C4B63_10g125, Ankyrin repeat protein in Trypanosoma cruzi

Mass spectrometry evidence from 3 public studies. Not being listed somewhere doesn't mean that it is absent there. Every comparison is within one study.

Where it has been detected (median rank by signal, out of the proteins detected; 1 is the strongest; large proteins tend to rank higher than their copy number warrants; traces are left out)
trypomastigotes [rank 460 of 2300 (1 study)]
cultured cells (Trypanosoma cruzi with Rattus norvegicus) [rank 1200 of 3100 (1 study)]
cultured cells [rank 1900 of 3200 (1 study)]

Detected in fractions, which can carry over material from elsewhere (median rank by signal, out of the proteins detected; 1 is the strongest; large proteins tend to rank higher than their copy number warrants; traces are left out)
cultured cells, soluble fraction [rank 460 of 2000 (1 study)]

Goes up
metacyclic trypomastigotes vs epimastigotes, in Trypanosoma cruzi Sylvio X10 metacyclic trypomastigotes purified from culture vs Trypanosoma cruzi Sylvio X10 epimastigotes from axenic culture: 3.7× (n=4)
cell-derived trypomastigotes vs epimastigotes, in Trypanosoma cruzi Sylvio X10 cell culture-derived trypomastigotes from infected H9-C2 cardiomyocyte cultures vs Trypanosoma cruzi Sylvio X10 epimastigotes from axenic culture: 4.3× (n=4)